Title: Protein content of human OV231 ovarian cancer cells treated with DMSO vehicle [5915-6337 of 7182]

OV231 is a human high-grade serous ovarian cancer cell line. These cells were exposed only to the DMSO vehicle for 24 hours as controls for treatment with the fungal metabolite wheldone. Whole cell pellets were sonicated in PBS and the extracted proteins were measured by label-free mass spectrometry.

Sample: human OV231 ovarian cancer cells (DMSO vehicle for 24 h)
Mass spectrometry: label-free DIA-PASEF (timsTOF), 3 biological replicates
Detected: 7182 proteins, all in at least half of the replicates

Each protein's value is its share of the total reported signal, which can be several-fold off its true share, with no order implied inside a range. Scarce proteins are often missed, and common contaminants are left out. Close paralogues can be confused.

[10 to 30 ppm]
AUH
BRAP
GALM
MARK3
TRAPPC6B
XRCC4

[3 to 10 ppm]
ABR
ACAD8
AFAP1
AGAP1
AGO3
AHCYL2
ALG3
ALKBH2
AMDHD2
ANK2
ANKRD1
ANKRD11
ANKRD16
AP1AR
AP1G2
AP5S1
APBB2
APH1A
ARHGAP10
ARHGAP21
ARHGEF10
ARL6
ARMH3
ARPIN
ARSA
ASAP2
ATE1
ATF6
ATG101
ATG13
ATG5
ATG7
ATN1
B3GALNT2
BRIP1
BRMS1
BST2
BUB1
C15orf40
C3orf33
C5orf22
CACUL1
CASP8
CASTOR2
CBX2
CCDC167
CCNDBP1
CCS
CDC45
CDC7
CDK17
CDK8
CEP192
CFAP97
CHEK1
CHEK2
CHML
CHMP4A
CHMP6
CHMP7
CHURC1
CIAO3
CLN5
CLOCK
CLTCL1
CNOT11
CNOT6L
CNST
COG3
COL5A1
CROCC
CTNNB1
CUTC
CYP4F11
D2HGDH
DAAM1
DAPK3
DCK
DDHD2
DDR1
DDX11L8
DDX59
DDX60
DENND5B
DHRS13
DHRS2
DMXL1
DNAAF10
DNTTIP1
DOCK5
DOT1L
DPF2
DPH1
DTL
DTNA
DYNC2I2
EEF2K
EGFL7
EHBP1
EIF4EBP1
EIF4ENIF1
ELP5
ELP6
EPB41L1
ERF
ERICH5
EXO1
EXOC6B
FAH
FAM120B
FAM120C
FAM171A1
FAM193A
FBXO30
FERMT1
FIGNL1
FOSL2
FOXL2
FOXM1
FRA10AC1
FRMD8
FSTL1
FURIN
GABPA
GAMT
GCC1
GEMIN8
GHDC
GINS1
GON7
GORAB
GPALPP1
GPSM1
GRAMD1B
GRHL2
GTPBP2
GTSE1
HAUS1
HAUS3
HAUS7
HDAC7
HDHD2
HEATR5B
HERC1
HERC5
HLCS
HOMER3
HOXB13
HPS6
HSD17B8
HSF1
IKBKE
IKBKG
ING1
ING3
INPP4B
INPPL1
INTS12
JARID2
JPH1
KCNMA1
KCTD20
KDM1B
KDM3A
KDM5B
KHDC4
KHNYN
KIAA0040
KIF5A
KIRREL1
KLHDC2
KLHL15
KSR1
LAMC2
LIAS
LMO4
LRIG2
LRP6
LRSAM1
LZIC
MAEA
MANEAL
MAP4K3
MAPK8
MARK1
MAST3
MASTL
MBD4
MED13
MED18
MED25
MEF2D
MET
MEX3D
MGMT
MICALL1
MID1IP1
MMP15
MPP1
MROH1
MRTFB
MTERF1
MTMR9
MVK
NAA20
NAA30
NAA35
NADK
NAGPA
NCOA7
NDRG2
NEBL
NECAP2
NEDD1
NEURL4
NFATC3
NFKBIL1
NFRKB
NGLY1
NKIRAS1
NKIRAS2
NMT2
NOCT
NRBF2
NRP1
NSMAF
NT5C3B
NUB1
NUDT15
OGDHL
OSBPL10
OSGEP
OTUD7B
PACS1
PAGR1
PAK1
PANK3
PAPSS2
PAXIP1
PAXX
PCGF2
PCGF6
PDCD2L
PDE6D
PDLIM1
PDLIM4
PDRG1
PDXP
PHF12
PIGN
PIGX
PIK3C3
PLA2G7
PLAUR
PLEKHA1
PLEKHA5
PLEKHM2
PLSCR1
PLXND1
PNPLA2
POC1A
POLD3
POLR3F
POMP
POT1
PPM1F
PPP1R14B
PPP1R9A
PPP3CB
PPP4R3B
PPTC7
PRDM10
PRPF39
PRR14L
PRXL2B
PSD3
PUS3
PUS7L
Q6ZSR9 – Uncharacterized protein FLJ45252
RAB20
RAB4B
RABGEF1
RABL2A/RABL2B
RAD1
RAD51AP1
RASSF8
RAVER2
RBCK1
RBM38
RBSN
REL
RELL1
REPIN1
RERE
RFX5
RFXANK
RGPD5
RIOK3
RIPK2
RIPOR1
RNF4
RPAP1
RPP25
RWDD1
RWDD4
SAAL1
SCLY
SDC4
SEC14L1
SELENBP1
SELENOO
SERPINB1
SETD1A
SGO1
SGSH
SHKBP1
SIMC1
SIPA1
SLC25A29
SLC52A2
SLC9A8
SMG5
SMYD5
SNAPIN
SNX15
SNX30
SORL1
SPTBN4
SRR
SRSF12
STAM2
STARD7
STEEP1
STK25
STXBP5
SUCO
SUV39H1
SYTL4
TAB2
TADA3
TANGO6
TARBP1
TBC1D17
TCF3
TDRD3
TESC
TFDP1
THUMPD1
THUMPD2
TICRR
TLE1
TLE3
TMBIM6
TMEM115
TMEM128
TMEM167B
TMEM67
TNFSF9
TNNI3
TOM1L1
TOPORS
TP53RK
TPMT
TPRKB
TRAF2
TRAPPC13
TRAPPC8
TRIM14
TRIM16
TRIM2
TRMT10A
TSC1
TSR2
TTC39C
TTC7A
TUBB1
TUBGCP5
UBAC1
UBAC2
UBAP1
UBASH3B
UBN2
UEVLD
UNC119
UNC13B
URGCP
URM1
USP25
VPS39
WDR37
WDR47
WDR54
WDR81
WDR83
WDSUB1
WIPF2
WNK4
WWP1
YEATS2
YIPF1
YIPF2
YPEL5
YTHDF1
ZBTB1
ZBTB43
ZFYVE9
ZMAT5
ZMYM1
ZNF131
ZNF143
ZNF281
ZNF451
ZNF579
ZNF768
ZNF845
ZNFX1
ZNG1C/ZNG1E/ZNG1A